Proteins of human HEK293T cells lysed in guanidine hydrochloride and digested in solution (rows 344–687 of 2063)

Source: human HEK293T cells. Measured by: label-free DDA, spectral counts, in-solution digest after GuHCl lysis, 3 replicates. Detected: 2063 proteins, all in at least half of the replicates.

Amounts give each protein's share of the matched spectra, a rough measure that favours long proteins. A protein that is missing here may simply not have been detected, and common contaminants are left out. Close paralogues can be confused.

344. ANXA2 – Annexin A2 [P07355]; 0.075%
345. SMARCA5 – SWI/SNF-related matrix-associated actin-dependent regulator of chromatin subfamily A member 5 [O60264]; 0.074%
346. DDX46 – Probable ATP-dependent RNA helicase DDX46 [Q7L014]; 0.074%
347. PABPC4 – Polyadenylate-binding protein 4 [Q13310]; 0.074%
348. LARS1 – Leucine--tRNA ligase, cytoplasmic [Q9P2J5]; 0.074%
349. ALDH18A1 – Delta-1-pyrroline-5-carboxylate synthase [P54886]; 0.074%
350. MSN – Moesin [P26038]; 0.074%
351. HNRNPF – Heterogeneous nuclear ribonucleoprotein F [P52597]; 0.074%
352. SNRPD2 – Small nuclear ribonucleoprotein Sm D2 [P62316]; 0.074%
353. MAPRE1 – Microtubule-associated protein RP/EB family member 1 [Q15691]; 0.074%
354. YWHAQ – 14-3-3 protein theta [P27348]; 0.074%
355. CNN3 – Calponin-3 [Q15417]; 0.074%
356. CACYBP – Calcyclin-binding protein [Q9HB71]; 0.074%
357. MCM5 – DNA replication licensing factor MCM5 [P33992]; 0.074%
358. VDAC2 – Non-selective voltage-gated ion channel VDAC2 [P45880]; 0.074%
359. TOP1 – DNA topoisomerase 1 [P11387]; 0.074%
360. USP5 – Ubiquitin carboxyl-terminal hydrolase 5 [P45974]; 0.074%
361. LARP1 – La-related protein 1 [Q6PKG0]; 0.074%
362. RPSA – Small ribosomal subunit protein uS2 [P08865]; 0.074%
363. APEX1 – DNA repair nuclease/redox regulator APEX1 [P27695]; 0.074%
364. NACA – Nascent polypeptide-associated complex subunit alpha, muscle-specific form [E9PAV3]; 0.074%
365. RPL12 – Large ribosomal subunit protein uL11 [P30050]; 0.074%
366. RDX – Radixin [P35241]; 0.074%
367. ACAT2 – Acetyl-CoA acetyltransferase, cytosolic [Q9BWD1]; 0.072%
368. CDC37 – Hsp90 co-chaperone Cdc37 [Q16543]; 0.072%
369. PHB2 – Prohibitin-2 [Q99623]; 0.072%
370. DBN1 – Drebrin [Q16643]; 0.072%
371. PSPC1 – Paraspeckle component 1 [Q8WXF1]; 0.072%
372. NUDC – Nuclear migration protein nudC [Q9Y266]; 0.072%
373. SRSF3 – Serine/arginine-rich splicing factor 3 [P84103]; 0.072%
374. ABCF2 – ATP-binding cassette sub-family F member 2 [Q9UG63]; 0.072%
375. SLC25A5 – ADP/ATP translocase 2 [P05141]; 0.072%
376. HNRNPH3 – Heterogeneous nuclear ribonucleoprotein H3 [P31942]; 0.072%
377. DEK – Protein DEK [P35659]; 0.072%
378. PTGES3 – Prostaglandin E synthase 3 [Q15185]; 0.072%
379. U2AF2 – Splicing factor U2AF 65 kDa subunit [P26368]; 0.072%
380. TPT1 – Translationally-controlled tumor protein [P13693]; 0.072%
381. UBE2L3 – Ubiquitin-conjugating enzyme E2 L3 [P68036]; 0.072%
382. ALYREF – THO complex subunit 4 [Q86V81]; 0.072%
383. GLO1 – Lactoylglutathione lyase [Q04760]; 0.072%
384. RPS15 – Small ribosomal subunit protein uS19 [P62841]; 0.072%
385. OLA1 – Obg-like ATPase 1 [Q9NTK5]; 0.072%
386. PCBP2 – Poly(rC)-binding protein 2 [Q15366]; 0.072%
387. HDGFL2 – Hepatoma-derived growth factor-related protein 2 [Q7Z4V5]; 0.071%
388. RPL19 – Large ribosomal subunit protein eL19 [P84098]; 0.071%
389. SRRT – Serrate RNA effector molecule homolog [Q9BXP5]; 0.07%
390. NUCKS1 – Nuclear ubiquitous casein and cyclin-dependent kinase substrate 1 [Q9H1E3]; 0.07%
391. DSG2 – Desmoglein-2 [Q14126]; 0.07%
392. TOMM70 – Mitochondrial import receptor subunit TOM70 [O94826]; 0.07%
393. ARHGDIA – Rho GDP-dissociation inhibitor 1 [P52565]; 0.07%
394. ATP5PO – ATP synthase peripheral stalk subunit OSCP, mitochondrial [P48047]; 0.07%
395. SAE1 – SUMO-activating enzyme subunit 1 [Q9UBE0]; 0.07%
396. NOP58 – Nucleolar protein 58 [Q9Y2X3]; 0.07%
397. DNAJC8 – DnaJ homolog subfamily C member 8 [O75937]; 0.07%
398. PRDX5 – Peroxiredoxin-5, mitochondrial [P30044]; 0.07%
399. TXLNA – Alpha-taxilin [P40222]; 0.07%
400. VDAC1 – Non-selective voltage-gated ion channel VDAC1 [P21796]; 0.069%
401. RPS9 – Small ribosomal subunit protein uS4 [P46781]; 0.069%
402. ERP29 – Endoplasmic reticulum resident protein 29 [P30040]; 0.069%
403. SNRNP70 – U1 small nuclear ribonucleoprotein 70 kDa [P08621]; 0.069%
404. MRPL12 – Large ribosomal subunit protein bL12m [P52815]; 0.069%
405. ATP5PD – ATP synthase peripheral stalk subunit d, mitochondrial [O75947]; 0.069%
406. FUBP3 – Far upstream element-binding protein 3 [Q96I24]; 0.069%
407. CSE1L – Exportin-2 [P55060]; 0.069%
408. RANBP1 – Ran-specific GTPase-activating protein [P43487]; 0.069%
409. SET – Protein SET [Q01105]; 0.069%
410. GSPT1 – Eukaryotic peptide chain release factor GTP-binding subunit ERF3A [P15170]; 0.069%
411. GDI2 – Rab GDP dissociation inhibitor beta [P50395]; 0.067%
412. SMC4 – Structural maintenance of chromosomes protein 4 [Q9NTJ3]; 0.067%
413. LMNA – Prelamin-A/C [P02545]; 0.067%
414. UPF1 – Regulator of nonsense transcripts 1 [Q92900]; 0.067%
415. RCC2 – Protein RCC2 [Q9P258]; 0.067%
416. LAP3 – Cytosol aminopeptidase [P28838]; 0.067%
417. RAD23B – UV excision repair protein RAD23 homolog B [P54727]; 0.067%
418. RPL35A – Large ribosomal subunit protein eL33 [P18077]; 0.067%
419. RPL15 – Large ribosomal subunit protein eL15 [P61313]; 0.067%
420. DDX18 – ATP-dependent RNA helicase DDX18 [Q9NVP1]; 0.067%
421. FTSJ3 – pre-rRNA 2'-O-ribose RNA methyltransferase FTSJ3 [Q8IY81]; 0.067%
422. RBM39 – RNA-binding protein 39 [Q14498]; 0.067%
423. SKP1 – S-phase kinase-associated protein 1 [P63208]; 0.067%
424. ZRANB2 – Zinc finger Ran-binding domain-containing protein 2 [O95218]; 0.067%
425. TARDBP – TAR DNA-binding protein 43 [Q13148]; 0.067%
426. PDHA1 – Pyruvate dehydrogenase E1 component subunit alpha, somatic form, mitochondrial [P08559]; 0.067%
427. NOP2 – 28S rRNA (cytosine(4447)-C(5))-methyltransferase [P46087]; 0.067%
428. MACROH2A1 – Core histone macro-H2A.1 [O75367]; 0.067%
429. TPM4 – Tropomyosin alpha-4 chain [P67936]; 0.067%
430. ALDH9A1 – 4-trimethylaminobutyraldehyde dehydrogenase [P49189]; 0.065%
431. CBR1 – Carbonyl reductase [NADPH] 1 [P16152]; 0.065%
432. CNBP – CCHC-type zinc finger nucleic acid binding protein [P62633]; 0.065%
433. TCEA1 – Transcription elongation factor A protein 1 [P23193]; 0.065%
434. GLUD1 – Glutamate dehydrogenase 1, mitochondrial [P00367]; 0.065%
435. ABCE1 – ATP-binding cassette sub-family E member 1 [P61221]; 0.065%
436. UQCRC1 – Cytochrome b-c1 complex subunit 1, mitochondrial [P31930]; 0.065%
437. PDLIM1 – PDZ and LIM domain protein 1 [O00151]; 0.065%
438. CPSF6 – Cleavage and polyadenylation specificity factor subunit 6 [Q16630]; 0.065%
439. MYL6 – Myosin light polypeptide 6 [P60660]; 0.065%
440. OAT – Ornithine aminotransferase, mitochondrial [P04181]; 0.065%
441. PSME3 – Proteasome activator complex subunit 3 [P61289]; 0.065%
442. ACTN1 – Alpha-actinin-1 [P12814]; 0.065%
443. GNL3 – Guanine nucleotide-binding protein-like 3 [Q9BVP2]; 0.064%
444. FBL – rRNA 2'-O-methyltransferase fibrillarin [P22087]; 0.064%
445. AHSA1 – Activator of 90 kDa heat shock protein ATPase homolog 1 [O95433]; 0.064%
446. PRPF19 – Pre-mRNA-processing factor 19 [Q9UMS4]; 0.064%
447. G3BP2 – Ras GTPase-activating protein-binding protein 2 [Q9UN86]; 0.064%
448. SOD1 – Superoxide dismutase [Cu-Zn] [P00441]; 0.064%
449. PDCD5 – Programmed cell death protein 5 [O14737]; 0.063%
450. PRPF8 – Pre-mRNA-processing-splicing factor 8 [Q6P2Q9]; 0.063%
451. PDHB – Pyruvate dehydrogenase E1 component subunit beta, mitochondrial [P11177]; 0.063%
452. SSBP1 – Single-stranded DNA-binding protein, mitochondrial [Q04837]; 0.063%
453. ETFB – Electron transfer flavoprotein subunit beta [P38117]; 0.063%
454. MTDH – Protein LYRIC [Q86UE4]; 0.063%
455. CHORDC1 – Cysteine and histidine-rich domain-containing protein 1 [Q9UHD1]; 0.062%
456. CCAR2 – Cell cycle and apoptosis regulator protein 2 [Q8N163]; 0.062%
457. PSMC2 – 26S proteasome regulatory subunit 7 [P35998]; 0.062%
458. ERH – Enhancer of rudimentary homolog [P84090]; 0.062%
459. ASNS – Asparagine synthetase [glutamine-hydrolyzing] [P08243]; 0.062%
460. TRA2B – Transformer-2 protein homolog beta [P62995]; 0.062%
461. SUB1 – Activated RNA polymerase II transcriptional coactivator p15 [P53999]; 0.062%
462. HMGN1 – Non-histone chromosomal protein HMG-14 [P05114]; 0.062%
463. PDCD11 – Protein RRP5 homolog [Q14690]; 0.062%
464. PRDX2 – Peroxiredoxin-2 [P32119]; 0.062%
465. IGF2BP3 – Insulin-like growth factor 2 mRNA-binding protein 3 [O00425]; 0.062%
466. CKMT1A – Creatine kinase U-type, mitochondrial [P12532]; 0.062%
467. TIMM44 – Mitochondrial import inner membrane translocase subunit TIM44 [O43615]; 0.062%
468. IQGAP1 – Ras GTPase-activating-like protein IQGAP1 [P46940]; 0.062%
469. DHX30 – ATP-dependent RNA helicase DHX30 [Q7L2E3]; 0.062%
470. HPRT1 – Hypoxanthine-guanine phosphoribosyltransferase [P00492]; 0.062%
471. RPL13A – Large ribosomal subunit protein uL13 [P40429]; 0.06%
472. MTA2 – Metastasis-associated protein MTA2 [O94776]; 0.06%
473. MARCKSL1 – MARCKS-related protein [P49006]; 0.06%
474. WARS1 – Tryptophan--tRNA ligase, cytoplasmic [P23381]; 0.06%
475. SLC3A2 – Amino acid transporter heavy chain SLC3A2 [P08195]; 0.06%
476. DNMT1 – DNA (cytosine-5)-methyltransferase 1 [P26358]; 0.06%
477. AIMP1 – Aminoacyl tRNA synthase complex-interacting multifunctional protein 1 [Q12904]; 0.06%
478. VARS1 – Valine--tRNA ligase [P26640]; 0.06%
479. MDH1 – Malate dehydrogenase, cytoplasmic [P40925]; 0.06%
480. XRN2 – 5'-3' exoribonuclease 2 [Q9H0D6]; 0.06%
481. SRSF7 – Serine/arginine-rich splicing factor 7 [Q16629]; 0.06%
482. HADHA – Trifunctional enzyme subunit alpha, mitochondrial [P40939]; 0.06%
483. UBQLN1 – Ubiquilin-1 [Q9UMX0]; 0.06%
484. CORO1C – Coronin-1C [Q9ULV4]; 0.06%
485. FHL1 – Four and a half LIM domains protein 1 [Q13642]; 0.06%
486. ESD – S-formylglutathione hydrolase [P10768]; 0.06%
487. PRDX6 – Peroxiredoxin-6 [P30041]; 0.06%
488. PPA1 – Inorganic pyrophosphatase [Q15181]; 0.06%
489. SARS1 – Serine--tRNA ligase, cytoplasmic [P49591]; 0.058%
490. TOMM34 – Mitochondrial import receptor subunit TOM34 [Q15785]; 0.058%
491. LRRC47 – Leucine-rich repeat-containing protein 47 [Q8N1G4]; 0.058%
492. SNRPA1 – U2 small nuclear ribonucleoprotein A' [P09661]; 0.058%
493. API5 – Apoptosis inhibitor 5 [Q9BZZ5]; 0.058%
494. CBS – Cystathionine beta-synthase [P35520]; 0.058%
495. PGD – 6-phosphogluconate dehydrogenase, decarboxylating [P52209]; 0.058%
496. CBX3 – Chromobox protein homolog 3 [Q13185]; 0.058%
497. RPL30 – Large ribosomal subunit protein eL30 [P62888]; 0.058%
498. EIF3B – Eukaryotic translation initiation factor 3 subunit B [P55884]; 0.058%
499. SNRPD3 – Small nuclear ribonucleoprotein Sm D3 [P62318]; 0.058%
500. DDX19A – ATP-dependent RNA helicase DDX19A [Q9NUU7]; 0.058%
501. HSD17B4 – Peroxisomal multifunctional enzyme type 2 [P51659]; 0.058%
502. MYBBP1A – Myb-binding protein 1A [Q9BQG0]; 0.058%
503. NUP153 – Nuclear pore complex protein Nup153 [P49790]; 0.057%
504. RPS23 – Small ribosomal subunit protein uS12 [P62266]; 0.057%
505. CA2 – Carbonic anhydrase 2 [P00918]; 0.057%
506. CCAR1 – Cell division cycle and apoptosis regulator protein 1 [Q8IX12]; 0.057%
507. TCERG1 – Transcription elongation regulator 1 [O14776]; 0.057%
508. EWSR1 – RNA-binding protein EWS [Q01844]; 0.057%
509. SNW1 – SNW domain-containing protein 1 [Q13573]; 0.057%
510. DHX15 – ATP-dependent RNA helicase DHX15 [O43143]; 0.056%
511. ATXN2L – Ataxin-2-like protein [Q8WWM7]; 0.056%
512. ZC3H15 – Zinc finger CCCH domain-containing protein 15 [Q8WU90]; 0.056%
513. COPS4 – COP9 signalosome complex subunit 4 [Q9BT78]; 0.055%
514. TTC1 – Tetratricopeptide repeat protein 1 [Q99614]; 0.055%
515. UBE2M – NEDD8-conjugating enzyme Ubc12 [P61081]; 0.055%
516. STUB1 – E3 ubiquitin-protein ligase CHIP [Q9UNE7]; 0.055%
517. EIF3G – Eukaryotic translation initiation factor 3 subunit G [O75821]; 0.055%
518. HSPE1 – 10 kDa heat shock protein, mitochondrial [P61604]; 0.055%
519. FARSB – Phenylalanine--tRNA ligase beta subunit [Q9NSD9]; 0.055%
520. CPNE3 – Copine-3 [O75131]; 0.055%
521. CDV3 – Protein CDV3 homolog [Q9UKY7]; 0.055%
522. PRCC – Proline-rich protein PRCC [Q92733]; 0.055%
523. CPSF7 – Cleavage and polyadenylation specificity factor subunit 7 [Q8N684]; 0.055%
524. RPL24 – Large ribosomal subunit protein eL24 [P83731]; 0.055%
525. RNH1 – Ribonuclease inhibitor [P13489]; 0.055%
526. EIF2S3 – Eukaryotic translation initiation factor 2 subunit 3 [P41091]; 0.055%
527. CMPK1 – UMP-CMP kinase [P30085]; 0.055%
528. SRP14 – Signal recognition particle 14 kDa protein [P37108]; 0.055%
529. ECHS1 – Enoyl-CoA hydratase, mitochondrial [P30084]; 0.055%
530. SMC3 – Structural maintenance of chromosomes protein 3 [Q9UQE7]; 0.055%
531. HTATSF1 – 17S U2 SnRNP complex component HTATSF1 [O43719]; 0.055%
532. HNRNPA0 – Heterogeneous nuclear ribonucleoprotein A0 [Q13151]; 0.055%
533. CTNND1 – Catenin delta-1 [O60716]; 0.055%
534. HMGB3 – High mobility group protein B3 [O15347]; 0.055%
535. UTP14A – U3 small nucleolar RNA-associated protein 14 homolog A [Q9BVJ6]; 0.055%
536. RPL27A – Large ribosomal subunit protein uL15 [P46776]; 0.055%
537. HNRNPAB – Heterogeneous nuclear ribonucleoprotein A/B [Q99729]; 0.055%
538. ETFA – Electron transfer flavoprotein subunit alpha, mitochondrial [P13804]; 0.055%
539. IDH1 – Isocitrate dehydrogenase [NADP] cytoplasmic [O75874]; 0.053%
540. XPO1 – Exportin-1 [O14980]; 0.053%
541. PRMT5 – Protein arginine N-methyltransferase 5 [O14744]; 0.053%
542. LCP1 – Plastin-2 [P13796]; 0.053%
543. PPP2CA – Serine/threonine-protein phosphatase 2A catalytic subunit alpha isoform [P67775]; 0.053%
544. SART1 – U4/U6.U5 tri-snRNP-associated protein 1 [O43290]; 0.053%
545. SRP72 – Signal recognition particle subunit SRP72 [O76094]; 0.053%
546. HMGN2 – Non-histone chromosomal protein HMG-17 [P05204]; 0.053%
547. ENAH – Protein enabled homolog [Q8N8S7]; 0.053%
548. PSMC5 – 26S proteasome regulatory subunit 8 [P62195]; 0.053%
549. GOT2 – Aspartate aminotransferase, mitochondrial [P00505]; 0.053%
550. PCMT1 – Protein-L-isoaspartate(D-aspartate) O-methyltransferase [P22061]; 0.053%
551. SCP2 – Sterol carrier protein 2 [P22307]; 0.053%
552. RPS25 – Small ribosomal subunit protein eS25 [P62851]; 0.053%
553. RPL37A – Large ribosomal subunit protein eL43 [P61513]; 0.053%
554. PTMA – Prothymosin alpha [P06454]; 0.053%
555. RBM3 – RNA-binding protein 3 [P98179]; 0.052%
556. HMGB2 – High mobility group protein B2 [P26583]; 0.052%
557. EIF2S1 – Eukaryotic translation initiation factor 2 subunit 1 [P05198]; 0.052%
558. VBP1 – Prefoldin subunit 3 [P61758]; 0.052%
559. GLRX3 – Glutaredoxin-3 [O76003]; 0.052%
560. RCN2 – Reticulocalbin-2 [Q14257]; 0.051%
561. POLDIP3 – Polymerase delta-interacting protein 3 [Q9BY77]; 0.051%
562. TOP2B – DNA topoisomerase 2-beta [Q02880]; 0.051%
563. UBQLN4 – Ubiquilin-4 [Q9NRR5]; 0.051%
564. NAA10 – N-alpha-acetyltransferase 10 [P41227]; 0.051%
565. SF3B3 – Splicing factor 3B subunit 3 [Q15393]; 0.051%
566. COPG1 – Coatomer subunit gamma-1 [Q9Y678]; 0.051%
567. RPL32 – Large ribosomal subunit protein eL32 [P62910]; 0.051%
568. GRPEL1 – GrpE protein homolog 1, mitochondrial [Q9HAV7]; 0.051%
569. BCAP31 – B-cell receptor-associated protein 31 [P51572]; 0.051%
570. KRI1 – Protein KRI1 homolog [Q8N9T8]; 0.051%
571. HADH – Hydroxyacyl-coenzyme A dehydrogenase, mitochondrial [Q16836]; 0.051%
572. HSD17B10 – 3-hydroxyacyl-CoA dehydrogenase type-2 [Q99714]; 0.05%
573. RPS24 – Small ribosomal subunit protein eS24 [P62847]; 0.05%
574. PSMB1 – Proteasome subunit beta type-1 [P20618]; 0.05%
575. CAD – Multifunctional protein CAD [P27708]; 0.05%
576. HNRNPUL1 – Heterogeneous nuclear ribonucleoprotein U-like protein 1 [Q9BUJ2]; 0.05%
577. RPL31 – Large ribosomal subunit protein eL31 [P62899]; 0.05%
578. GOT1 – Aspartate aminotransferase, cytoplasmic [P17174]; 0.05%
579. SUGT1 – Protein SGT1 homolog [Q9Y2Z0]; 0.05%
580. ANP32E – Acidic leucine-rich nuclear phosphoprotein 32 family member E [Q9BTT0]; 0.05%
581. UQCRFS1 – Cytochrome b-c1 complex subunit Rieske, mitochondrial [P47985]; 0.05%
582. TBCA – Tubulin-specific chaperone A [O75347]; 0.05%
583. RPS15A – Small ribosomal subunit protein uS8 [P62244]; 0.05%
584. TMOD3 – Tropomodulin-3 [Q9NYL9]; 0.05%
585. RRP15 – RRP15-like protein [Q9Y3B9]; 0.05%
586. SFXN1 – Sideroflexin-1 [Q9H9B4]; 0.05%
587. RTRAF – RNA transcription, translation and transport factor protein [Q9Y224]; 0.05%
588. BSG – Basigin [P35613]; 0.05%
589. SON – Protein SON [P18583]; 0.05%
590. PSMA7 – Proteasome subunit alpha type-7 [O14818]; 0.05%
591. CSNK2B – Casein kinase II subunit beta [P67870]; 0.05%
592. ABCF1 – ATP-binding cassette sub-family F member 1 [Q8NE71]; 0.05%
593. RBM42 – RNA-binding protein 42 [Q9BTD8]; 0.048%
594. EIF3J – Eukaryotic translation initiation factor 3 subunit J [O75822]; 0.048%
595. CALD1 – Caldesmon [Q05682]; 0.048%
596. SMARCC1 – SWI/SNF complex subunit SMARCC1 [Q92922]; 0.048%
597. LMNB2 – Lamin-B2 [Q03252]; 0.048%
598. CHMP5 – Charged multivesicular body protein 5 [Q9NZZ3]; 0.048%
599. CCDC124 – Coiled-coil domain-containing protein 124 [Q96CT7]; 0.048%
600. CALU – Calumenin [O43852]; 0.048%
601. EIF1AX – Eukaryotic translation initiation factor 1A, X-chromosomal [P47813]; 0.048%
602. PSMC1 – 26S proteasome regulatory subunit 4 [P62191]; 0.048%
603. TRMT10C – tRNA methyltransferase 10 homolog C [Q7L0Y3]; 0.048%
604. VAPA – Vesicle-associated membrane protein-associated protein A [Q9P0L0]; 0.048%
605. TFAM – Transcription factor A, mitochondrial [Q00059]; 0.048%
606. SGTA – Small glutamine-rich tetratricopeptide repeat-containing protein alpha [O43765]; 0.048%
607. CRKL – Crk-like protein [P46109]; 0.048%
608. PGRMC1 – Membrane-associated progesterone receptor component 1 [O00264]; 0.048%
609. EIF3I – Eukaryotic translation initiation factor 3 subunit I [Q13347]; 0.048%
610. GRSF1 – G-rich sequence factor 1 [Q12849]; 0.048%
611. YWHAG – 14-3-3 protein gamma [P61981]; 0.048%
612. U2AF1 – Splicing factor U2AF 35 kDa subunit [Q01081]; 0.048%
613. RPL35 – Large ribosomal subunit protein uL29 [P42766]; 0.048%
614. PSMD3 – 26S proteasome non-ATPase regulatory subunit 3 [O43242]; 0.048%
615. PSMA1 – Proteasome subunit alpha type-1 [P25786]; 0.048%
616. NARS1 – Asparagine--tRNA ligase, cytoplasmic [O43776]; 0.047%
617. ANP32B – Acidic leucine-rich nuclear phosphoprotein 32 family member B [Q92688]; 0.046%
618. YTHDF2 – YTH domain-containing family protein 2 [Q9Y5A9]; 0.046%
619. AKAP12 – A-kinase anchor protein 12 [Q02952]; 0.046%
620. EBNA1BP2 – Probable rRNA-processing protein EBP2 [Q99848]; 0.046%
621. CAPZA1 – F-actin-capping protein subunit alpha-1 [P52907]; 0.046%
622. DNAJB1 – DnaJ homolog subfamily B member 1 [P25685]; 0.046%
623. METAP2 – Methionine aminopeptidase 2 [P50579]; 0.046%
624. HARS1 – Histidine--tRNA ligase, cytoplasmic [P12081]; 0.046%
625. BOP1 – Ribosome biogenesis protein BOP1 [Q14137]; 0.046%
626. THRAP3 – Thyroid hormone receptor-associated protein 3 [Q9Y2W1]; 0.046%
627. SERPINH1 – Serpin H1 [P50454]; 0.046%
628. IPO4 – Importin-4 [Q8TEX9]; 0.046%
629. PRPS1 – Ribose-phosphate pyrophosphokinase 1 [P60891]; 0.046%
630. CLNS1A – Methylosome subunit pICln [P54105]; 0.046%
631. NDUFS1 – NADH-ubiquinone oxidoreductase 75 kDa subunit, mitochondrial [P28331]; 0.046%
632. GRB2 – Growth factor receptor-bound protein 2 [P62993]; 0.046%
633. RPS20 – Small ribosomal subunit protein uS10 [P60866]; 0.046%
634. SNRPA – U1 small nuclear ribonucleoprotein A [P09012]; 0.046%
635. CS – Citrate synthase, mitochondrial [O75390]; 0.045%
636. SRSF11 – Serine/arginine-rich splicing factor 11 [Q05519]; 0.045%
637. RAB7A – Ras-related protein Rab-7a [P51149]; 0.045%
638. RPL27 – Large ribosomal subunit protein eL27 [P61353]; 0.045%
639. SRI – Sorcin [P30626]; 0.045%
640. HINT1 – Adenosine 5'-monophosphoramidase HINT1 [P49773]; 0.045%
641. IK – Protein Red [Q13123]; 0.045%
642. SLC1A5 – Neutral amino acid transporter B(0) [Q15758]; 0.045%
643. RPL36A – Large ribosomal subunit protein eL42 [P83881]; 0.045%
644. NCAPH – Condensin complex subunit 2 [Q15003]; 0.045%
645. CNPY2 – Protein canopy homolog 2 [Q9Y2B0]; 0.045%
646. TUBB4B – Tubulin beta-4B chain [P68371]; 0.045%
647. COPB2 – Coatomer subunit beta' [P35606]; 0.044%
648. PPP1R12A – Protein phosphatase 1 regulatory subunit 12A [O14974]; 0.044%
649. AP2B1 – AP-2 complex subunit beta [P63010]; 0.044%
650. MSH6 – DNA mismatch repair protein Msh6 [P52701]; 0.044%
651. UQCRC2 – Cytochrome b-c1 complex subunit 2, mitochondrial [P22695]; 0.043%
652. LTA4H – Leukotriene A-4 hydrolase [P09960]; 0.043%
653. PSMA6 – Proteasome subunit alpha type-6 [P60900]; 0.043%
654. PITPNB – Phosphatidylinositol transfer protein beta isoform [P48739]; 0.043%
655. APRT – Adenine phosphoribosyltransferase [P07741]; 0.043%
656. ZPR1 – Zinc finger protein ZPR1 [O75312]; 0.043%
657. LONP1 – Lon protease homolog, mitochondrial [P36776]; 0.043%
658. STK26 – Serine/threonine-protein kinase 26 [Q9P289]; 0.043%
659. USP14 – Ubiquitin carboxyl-terminal hydrolase 14 [P54578]; 0.043%
660. DNM1L – Dynamin-1-like protein [O00429]; 0.043%
661. DCTN1 – Dynactin subunit 1 [Q14203]; 0.043%
662. RPL36 – Large ribosomal subunit protein eL36 [Q9Y3U8]; 0.043%
663. PSAP – Prosaposin [P07602]; 0.043%
664. CAPZB – F-actin-capping protein subunit beta [P47756]; 0.043%
665. KARS1 – Lysine--tRNA ligase [Q15046]; 0.043%
666. RAD50 – DNA repair protein RAD50 [Q92878]; 0.043%
667. RPS21 – Small ribosomal subunit protein eS21 [P63220]; 0.043%
668. PACSIN2 – Protein kinase C and casein kinase substrate in neurons protein 2 [Q9UNF0]; 0.043%
669. RPL18A – Large ribosomal subunit protein eL20 [Q02543]; 0.043%
670. CBX1 – Chromobox protein homolog 1 [P83916]; 0.043%
671. BANF1 – Barrier-to-autointegration factor [O75531]; 0.043%
672. ATXN10 – Ataxin-10 [Q9UBB4]; 0.043%
673. NSFL1C – NSFL1 cofactor p47 [Q9UNZ2]; 0.043%
674. RPRD1A – Regulation of nuclear pre-mRNA domain-containing protein 1A [Q96P16]; 0.043%
675. TIA1 – Cytotoxic granule associated RNA binding protein TIA1 [P31483]; 0.043%
676. PSMD2 – 26S proteasome non-ATPase regulatory subunit 2 [Q13200]; 0.043%
677. PRPF31 – U4/U6 small nuclear ribonucleoprotein Prp31 [Q8WWY3]; 0.043%
678. TNPO1 – Transportin-1 [Q92973]; 0.043%
679. LBR – Delta(14)-sterol reductase LBR [Q14739]; 0.043%
680. DFFA – DNA fragmentation factor subunit alpha [O00273]; 0.043%
681. MAZ – Myc-associated zinc finger protein [P56270]; 0.043%
682. YBX3 – Y-box-binding protein 3 [P16989]; 0.043%
683. DYNC1LI1 – Cytoplasmic dynein 1 light intermediate chain 1 [Q9Y6G9]; 0.043%
684. RCN1 – Reticulocalbin-1 [Q15293]; 0.043%
685. SCAMP3 – Secretory carrier-associated membrane protein 3 [O14828]; 0.042%
686. TPM3 – Tropomyosin alpha-3 chain [P06753]; 0.041%
687. EMD – Emerin [P50402]; 0.041%